# Homo sapiens ACVR2B (Activin receptor type-2B)

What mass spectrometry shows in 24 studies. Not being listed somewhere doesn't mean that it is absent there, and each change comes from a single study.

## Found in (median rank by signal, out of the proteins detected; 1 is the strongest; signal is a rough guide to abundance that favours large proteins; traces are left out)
- SK-MEL-28 cells [rank 3400 of 11000 (1 study)]
- iPSC-derived dopaminergic neurons [rank 4400 of 8800 (1 study)]
- iPSC-derived cardiomyocytes [rank 6200 of 11000 (1 study)]
- induced pluripotent stem cells [rank 5700 of 8800 (4 studies, 1500 to 6400)]
- iPSC-derived neurons [rank 5500 of 8200 (2 studies, 5300 to 5700)]
- iPSC-derived neural cells [rank 5700 of 8300 (1 study)]
- embryoid bodies [rank 6200 of 9500 (1 study)]

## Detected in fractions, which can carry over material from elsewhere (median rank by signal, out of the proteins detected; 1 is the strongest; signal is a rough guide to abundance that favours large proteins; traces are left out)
- neuroblastoma xenograft, plasma membrane [rank 1300 of 4400 (1 study)]

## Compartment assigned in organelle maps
- plasma membrane [iNeurons]

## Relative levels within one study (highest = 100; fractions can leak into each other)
- HPB-ALL cells 100, MOLT-4 cells 100, MOLT-14 cells 99, MOLT-13 cells 91, down to COG-LL-356h cells 30

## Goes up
- human neural stem cells differentiated in culture for 14 days vs human neural stem cells in culture; 14 days of differentiation (PBS) vs undifferentiated: 1.9× (n=3)
- human Huh7 hepatoma cells; 10 mM FAC vs untreated: 2.5× (n=4)
- human Huh7 hepatoma cells; 1 mM FAC with copper vs untreated: 1.7× (n=4)
- human Huh7 hepatoma cells; 10 mM FAC with copper vs untreated: 2× (n=4)
- human iPSC-derived cells carrying doxycycline-inducible NGN2, cultured feeder-free; day 14 of neuronal induction vs undifferentiated iPSCs: 1.5× (n=3)
- human induced pluripotent stem cells 201B7 vs human dermal fibroblasts HDF1388 in culture; iPSC 201B7 vs parental dermal fibroblasts: quantified only in iPSC (n=3)
- lysosomes isolated by Lyso-IP from human K562 CRISPRi cells (total lysosomal extract); MYLIP knockdown vs non-targeting control: 1.4× (n=3)
- lysosomes isolated by Lyso-IP from human K562 CRISPRi cells (total lysosomal extract); ATP6V1E1 knockdown vs non-targeting control: 1.8× (n=3)
- human ReNcell neural stem cells differentiated into neurons; day 3 vs day 0 of neuronal induction, 2D culture: 2× (n=2)
- human ReNcell neural stem cells differentiated into neurons; day 8 vs day 0 of neuronal induction, 2D culture: 2.5× (n=2)
- human ReNcell neural stem cells differentiated into neurons; day 18 vs day 0 of neuronal induction, 2D culture: 1.9× (n=2)
- human ReNcell neural stem cells differentiated into neurons; day 3 vs day 0 of neuronal induction, 3D culture: 2.2× (n=2); this study has 2 more such comparisons

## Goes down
- human HEK293T cells; DMAC1 knockout vs wild type: 2.2× (n=3)
- human HEK293T cells; FOXRED1 knockout vs wild type: 1.6× (n=3)
- H9 human embryonic stem cells differentiating into induced neurons by NGN2 induction; day 4 vs day 0 of neuronal differentiation: 1.6× (n=2)
- H9 human embryonic stem cells differentiating into induced neurons by NGN2 induction; day 6 vs day 0 of neuronal differentiation: 1.5× (n=2)
- H9 human embryonic stem cells differentiating into induced neurons by NGN2 induction; day 8 vs day 0 of neuronal differentiation: 1.6× (n=2)
- H9 human embryonic stem cells differentiating into induced neurons by NGN2 induction; day 10 vs day 0 of neuronal differentiation: 1.5× (n=2)
- H9 human embryonic stem cells differentiating into induced neurons by NGN2 induction; day 12 vs day 0 of neuronal differentiation: 1.5× (n=2)
- human iPSC-derived cardiomyocytes; day 60 vs day 5 of maturation, wild type: quantified only in WT day 5 (n=3)
- human iPSC-derived cardiomyocytes; day 60 vs day 5 of maturation, cTnC D65A mutant: quantified only in D65A day 5 (n=3)
- human induced pluripotent stem cells differentiated into keratinocytes in culture; day 17 of differentiation vs day 0: 3.1× (n=5)
- pancreatic cells differentiated in vitro from human embryonic stem cell line HUES8; day 59 duct-like organoids vs day 13 pancreatic progenitors: 1.4× (n=3)

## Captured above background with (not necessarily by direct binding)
- streptavidin pull-downs from ER membrane fractions of human HEK293T cells treated with oleic acid; TurboID-TMEM120A vs TurboID-NES: 4.2× (n=3)

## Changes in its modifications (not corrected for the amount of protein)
- T501 phosphorylation (Q13705): human MIA PaCa-2 cells; 10% serum (10 min) vs untreated: 23× lower (n=4)